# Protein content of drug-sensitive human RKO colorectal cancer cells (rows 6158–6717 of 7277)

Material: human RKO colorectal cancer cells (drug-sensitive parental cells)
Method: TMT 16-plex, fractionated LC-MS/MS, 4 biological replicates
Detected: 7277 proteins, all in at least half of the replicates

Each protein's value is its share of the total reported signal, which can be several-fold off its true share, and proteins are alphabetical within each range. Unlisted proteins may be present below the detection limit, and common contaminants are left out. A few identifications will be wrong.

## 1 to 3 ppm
AACS
ABHD17A
ABHD17C
ABHD5
ACSS1
ADAMTSL1
ADAT2
ADAT3
ADIRF
AGPAT4
AGTRAP
AHDC1
AIRIM
AJUBA
AK6
ALG11
ALG5
ALKBH1
ALMS1
ANKH
ANKRD27
ANXA10
AP4E1
APBB1
APBB2
APLP1
ARFRP1
ARHGAP11A
ARHGEF3
ARID4A
ARMCX5
ARSA
ASB1
ASPHD1
ATF6B
ATG14
ATP13A2
ATP1A3
ATP5PF
ATPSCKMT
ATXN7L3
AURKAIP1
AZGP1
B9D1
BACC1
BACE2
BAZ2B
BCAS3
BCL7B
BCL9
BIRC5
BLTP3B
BNC2
BOD1
BRCA1
BRCA2
BRF1
BRK1
BTBD10
BTBD2
C19orf25
C1orf43
C1orf50
C6orf120
C6orf62
CAB39L
CADM4
CAMKK2
CAPN5
CASC3
CBFA2T2
CBR4
CCDC180
CCDC85B
CCDC90B
CCND1
CCNE1
CCNL1
CCNYL1
CD109
CD55
CD58
CD99
CDCA3
CDCA7
CDK5RAP2
CDKN2AIPNL
CENPE
CENPI
CENPO
CENPP
CENPU
CEP170B
CEP76
CES2
CES3
CFAP36
CHD5
CHPF
CHTF8
CLEC16A
CLN3
CLN5
CLSTN3
CLUAP1
CLYBL
CNOT8
CNST
COA5
COL6A1
COMMD6
COPRS
CPNE2
CPQ
CREB1
CRY2
CSNK1G3
CSPP1
CUL9
CUTA
CXXC1
CYB561
DAAM1
DCAF10
DCAF4
DCLRE1C
DCTN5
DDHD2
DENND6A
DEPDC5
DGKA
DGKI
DHX32
DIAPH3
DMAC2L
DNAAF2
DNAI7
DOHH
DPH3
DSTYK
DTD2
DUS4L
DVL1
E4F1
EHD3
ERCC1
ERCC8
ERO1B
ESCO1
ESM1
ESPL1
ESRRA
ETV3
EVI5L
F8A1
FAM171A2
FAM204A
FBXL12
FBXL19
FBXO5
FEM1A
FEM1B
FHIP2B
FIGNL1
FKBP1B
FKBPL
FMNL1
FOSB
FOXO1
FUNDC1
GAL
GANC
GARRE1
GATC
GBA2
GFPT2
GLMN
GLYCTK
GORAB
GPAM
GPATCH1
GPC4
GPS2
GRAMD1A
GRIP1
GTF2IRD1
H6PD
HDAC10
HDAC9
HERC3
HID1
HIKESHI
HJURP
HLA-H
HMGXB3
HOOK2
HOXB7
HPS5
HSD3B7
HSP90AB4P
HSPA1L
ICE1
IDO2
IFT122
IFT43
IFT88
IKZF3
IL27RA
INPP5F
INTS15
INTS5
IRF2
IRS2
ITFG2
ITM2C
ITPKC
JADE2
KANSL1
KATNAL1
KATNBL1
KBTBD4
KCNK1
KCTD18
KDM1B
KDM6B
KDM8
KIAA0319L
KLC3
KLHL36
KLHL9
KMT2A
KMT2E
KMT5B
KRAS
KREMEN2
KSR2
KYAT1
L1RE1
L3MBTL2
LAMTOR2
LCOR
LDAH
LDLRAP1
LHPP
LRP8
LRRC20
LZTR1
MAF1
MALSU1
MAP2K7
MAPK13
MARCHF5
MARCHF7
MARVELD2
MAST2
MBP
MCF2L
MCM9
MCOLN1
MEA1
MED11
MED7
METAP1D
METTL2A
METTL9
Mgu
MIS12
MLLT10
MND1
MRNIP
MRPS33
MTG2
MTMR10
MTRF1
MX1
MYO9A
MZT2B
NAB1
NADK
NAGLU
NAIF1
NAP1L5
NCK2
NECTIN1
NF2
NFKBIL1
NHSL1
NIPSNAP3B
NKAPD1
NOL4L
NRBF2
NUDT14
NXN
OSBPL10
OTUB2
PABIR1
PAK6
PAN3
PANK1
PANX2
PARP9
PARVB
PATJ
PAXIP1
PC
PCBD2
PCGF6
PDCD2L
PDE5A
PDE7A
PDPK1
PEX16
PGK2
PGS1
PHETA2
PHF12
PHF19
PHLDB3
PHYKPL
PI4K2B
PIAS1
PIP4P1
PLCL2
PLEKHG2
PMM1
POLI
POLR2D
POLR2J
POLR3D
POLR3H
POMGNT1
POMK
POTEJ
PPCDC
PPFIA4
PPFIBP2
PPP1R12B
PPP1R13B
PPP1R13L
PPP1R16A
PPP2CB
PPRC1
PRDM16
PRDM2
PRDM8
PRKCQ
PROSER2
PRPS1L1
PRR12
PRR14L
PSEN1
PTP4A1
PTPN14
PTPN22
PTS
PVR
PWWP2A
PWWP2B
PYGO2
RAB28
RAB2B
RAB3A
RABGAP1L
RABIF
RAD51C
RAD54L2
RALGAPA1
RBL2
RBM38
RBM48
RCOR3
RETREG2
RFFL
RHOB
RHOF
RILP
RNASEL
RNF10
RNF111
RNF13
RNF146
RNF168
RPAP2
RPS6KA5
RPS6KB2
RPUSD1
RREB1
RRN3
RSPRY1
RUSF1
S100A8
SAMD4A
SAV1
SCAND1
SCAP
SDC4
SEC61G
SELENOO
SEMA3A
SERAC1
SERPINI2
SETD6
SFT2D3
SFXN5
SGO1
SGSM3
SH3PXD2A
SHB
SHPK
SHQ1
SIKE1
SKA1
SKA3
SKI
SLC16A2
SLC19A2
SLC25A32
SLC26A11
SLC26A6
SLC2A3
SLC35E1
SLC35F2
SLC38A7
SLC39A11
SLC9A8
SMAGP
SNAPC1
SNX25
SNX29
SPHK2
SPICE1
SPRED1
SSX2IP
ST6GAL1
STARD10
STARD4
STX1A
STX2
SUFU
SUOX
SUPT3H
SUPT4H1
SYNJ2
TAF10
TANC2
TANK
TARBP1
TARS3
TATDN2
TATDN3
TBC1D23
TBCK
TBRG1
TCFL5
TEPSIN
TESC
TFCP2L1
TGIF2
THAP12
TIGD1
TIMM9
TK2
TMEM222
TMEM238
TMEM67
TMSB10
TNFRSF12A
TNIK
TNK1
TOM1L2
TOPORS
TPCN1
TPST2
TRAF3IP1
TRAF3IP2
TRAF4
TRAPPC1
TRAPPC11
TRMT44
TSEN15
TSPYL2
TSPYL4
TSR3
TTC14
TTC21B
TTC9B
TTK
TUBE1
TUBGCP5
TUT4
TWSG1
TXNDC9
TXNL4B
TYK2
UBAC2
UBE2W
UBL3
UBTD1
UEVLD
ULBP3
UNC13B
UNC93B1
UPF3A
URM1
USP40
UTP14C
UVSSA
VAMP4
VEPH1
VPS39
VPS8
VWA5A
WDFY3
WDR24
WDR45
WDR62
WDR83
WWTR1
XPA
XXYLT1
XYLT2
YIPF2
ZBTB24
ZBTB34
ZC4H2
ZDHHC9
ZMAT3
ZNF133
ZNF143
ZNF174
ZNF184
ZNF189
ZNF200
ZNF205
ZNF236
ZNF267
ZNF277
ZNF32
ZNF354A
ZNF354C
ZNF445
ZNF484
ZNF485
ZNF532
ZNF611
ZNF623
ZNF639
ZNF696
ZNF805
ZNF852
ZSCAN25
ZXDC
ZZZ3

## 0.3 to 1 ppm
DAD1
MED29
MSANTD4
NR2C1
TMEM94
WDR7
ZNF468